## RASSF10, Ras association domain-containing protein 10 in Homo sapiens

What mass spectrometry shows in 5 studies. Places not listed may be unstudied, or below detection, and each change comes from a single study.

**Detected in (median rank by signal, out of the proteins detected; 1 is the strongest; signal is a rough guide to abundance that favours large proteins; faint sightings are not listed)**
A549 cells | no. 4800 of 8100 (2 studies, 4200 to 5400)
melanoma | no. 4700 of 7300 (1 study)
HEK293 cells | no. 5000 of 8200 (1 study)
hESC-derived organoids | no. 4900 of 7200 (1 study)

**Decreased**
triciribine (24 h) vs DMSO (24 h), in human KASUMI-2 acute lymphoblastic leukemia cells: 1.5× (n=4)